== Homo sapiens PHF24 PHD finger protein 24 ==

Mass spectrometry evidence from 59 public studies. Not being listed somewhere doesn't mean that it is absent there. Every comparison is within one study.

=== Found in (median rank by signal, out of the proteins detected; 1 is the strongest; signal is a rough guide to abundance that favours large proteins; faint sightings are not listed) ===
- perirhinal cortex  no. 250 of 4900 (1 study)
- entorhinal cortex  no. 290 of 4800 (1 study)
- CA1 region of hippocampus  no. 410 of 5300 (1 study)
- temporal cortex  no. 400 of 4800 (2 studies, 340 to 470)
- premotor cortex  no. 370 of 3700 (1 study)
- prefrontal cortex  no. 450 of 5000 (2 studies, 360 to 540)
- cerebral cortex  no. 610 of 5500 (5 studies, 360 to 1300)
- hippocampal graft (Homo sapiens with Mus musculus)  no. 730 of 7600 (1 study)
- hippocampus  no. 690 of 4100 (4 studies, 470 to 870)
- substantia nigra  no. 770 of 5000 (2 studies, 760 to 780)
- middle temporal gyrus  no. 670 of 3200 (1 study)
- temporal lobe  no. 740 of 3800 (1 study)
- sensorimotor cortex  no. 760 of 3200 (1 study)
- brain  no. 1000 of 4500 (4 studies, 460 to 2800)
- frontal cortex  no. 920 of 3700 (5 studies, 490 to 1400)
- iPSC-derived cortical neurons  no. 1300 of 4600 (1 study)
- motor cortex  no. 1100 of 3000 (1 study)
- amygdala  no. 800 of 1700 (1 study)
- dorsolateral prefrontal cortex  no. 1100 of 2800 (1 study)
- white matter  no. 1100 of 2600 (5 studies, 660 to 1900)
- parietal cortex  no. 1400 of 3700 (1 study)
- iPSC-derived neurons  no. 2200 of 8100 (3 studies, 1900 to 3300)
- occipital cortex  no. 1700 of 3800 (1 study)
- high-grade glioma  no. 1900 of 4600 (1 study)
- dentate gyrus  no. 2100 of 4900 (1 study)
- telencephalic organoids  no. 2300 of 5900 (1 study)
- olfactory bulb  no. 1700 of 3000 (2 studies, 1300 to 2000)
- cerebellum  no. 1900 of 3700 (4 studies, 1400 to 2600)
- brainstem  no. 2100 of 4000 (1 study)
- induced neurons  no. 2800 of 6500 (2 studies, 1300 to 4400)
- iPSC-derived midbrain dopaminergic neurons  no. 3400 of 6800 (2 studies, 2600 to 4200)
- cerebral organoids  no. 4900 of 7800 (1 study)

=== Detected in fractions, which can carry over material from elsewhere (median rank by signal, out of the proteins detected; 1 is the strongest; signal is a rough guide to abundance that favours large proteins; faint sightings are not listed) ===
- frontal cortex, sarkosyl-insoluble fraction  no. 130 of 2100 (1 study)
- cerebral cortex, synaptoneurosomes  no. 480 of 5400 (1 study)
- cerebral cortex, insoluble fraction  no. 240 of 1200 (1 study)
- cerebral cortex, synaptosomes  no. 240 of 840 (1 study)
- angular gyrus, Sarkosyl-soluble fraction  no. 680 of 4000 (1 study)
- middle frontal gyrus, membranes  no. 470 of 1700 (1 study)
- cerebral cortex, sarkosyl-insoluble fraction  no. 540 of 1800 (1 study)
- angular gyrus, sarkosyl-insoluble fraction  no. 1400 of 7500 (1 study)
- hippocampus, lysis buffer extract  no. 1200 of 4300 (1 study)

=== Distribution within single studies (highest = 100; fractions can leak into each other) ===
- HCC1569 cells 100, HCC1187 cells 31, BT-549 cells 29, HCC1937 cells 22, down to LCC2 cells 17

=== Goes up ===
- cortical organoids (IDMA medium) vs undifferentiated iPSCs [10-week cortical organoids differentiated from human induced pluripotent stem cells vs human induced pluripotent stem cells (UCLiOO017-A-1 line)]: quantified only in IDMA organoid (n=3)
- cortical organoids (BrainPhys medium) vs undifferentiated iPSCs [10-week cortical organoids differentiated from human induced pluripotent stem cells vs human induced pluripotent stem cells (UCLiOO017-A-1 line)]: quantified only in BrainPhys organoid (n=3)
- Ngn2-induced neurons (18 days) vs hiPSCs [human hiPSC-derived Ngn2-induced neurons vs human hiPSCs]: quantified only in iN neurons (n=2)
- 9 days of differentiation vs undifferentiated iPSCs [human iPSC-derived NGN2-induced glial-free excitatory neurons (igNeurons) differentiated from iPSCs]: quantified only in Day 9 (n=3)
- day 40 neurons vs undifferentiated iPSCs [human iPSC-derived NGN2-induced glial-free excitatory neurons (igNeurons) differentiated from iPSCs]: quantified only in Day 40 (n=3)
- day 14 of neuronal induction vs undifferentiated iPSCs [human iPSC-derived cells carrying doxycycline-inducible NGN2, cultured feeder-free]: quantified only in Day 14 neurons (n=3)
- day 4 of differentiation vs day 0 iPSCs [human Ff-I01 iPSCs differentiated into hepatocyte-like cells in 2D culture]: 2.1x (n=2)
- day 7 of differentiation vs day 0 iPSCs [human Ff-I01 iPSCs differentiated into hepatocyte-like cells in 2D culture]: 1.9x (n=3)
- day 9 of differentiation vs day 0 iPSCs [human Ff-I01 iPSCs differentiated into hepatocyte-like cells in 2D culture]: 2.4x (n=3)
- day 11 of differentiation vs day 0 iPSCs [human Ff-I01 iPSCs differentiated into hepatocyte-like cells in 2D culture]: 7.8x (n=3); this study has 2 more such comparisons
- squamous cell carcinoma vs adenocarcinoma [early-stage non-small cell lung cancer tumours]: 1.5x (n=32)
- day 60 vs day 40 [intact dorsal forebrain-enriched telencephalic organoids grown from human H9 embryonic stem cells]: 1.4x (n=3)
- day 90 vs day 60 [intact dorsal forebrain-enriched telencephalic organoids grown from human H9 embryonic stem cells]: 1.7x (n=3)

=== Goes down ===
- c9+FTLD-TDP vs healthy control [brain tissue from human donors]: 2.2x (n=10)
- Alzheimer's disease (Braak 4-6) vs non-demented controls (Braak 0-3) [frontal cortex tissue homogenates from human donors]: 1.6x (n=30)
- cerebral amyloid angiopathy vs non-demented controls (Braak 0-3) [frontal cortex tissue homogenates from human donors]: 2x (n=5)

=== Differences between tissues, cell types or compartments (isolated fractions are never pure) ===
- density fraction 4 (endo-lysosomal-enriched EVs) vs fraction 1 (plasma membrane-enriched EVs) [extracellular vesicles isolated by density gradient from postmortem brain tissue of individuals with Alzheimer's disease]: 6.8x higher (n=8)
- density fraction 8 vs fraction 1 [extracellular vesicles isolated by density gradient from postmortem brain tissue of individuals with Alzheimer's disease]: 6.2x higher (n=5)
- isolated cerebral vessels vs bulk cortical tissue [cortical brain tissue of healthy adult humans]: 4.9x lower (n=4)
- white matter vs cortex in control brain [laser-microdissected formalin-fixed post-mortem human brain tissue]: 3.3x lower (n=3)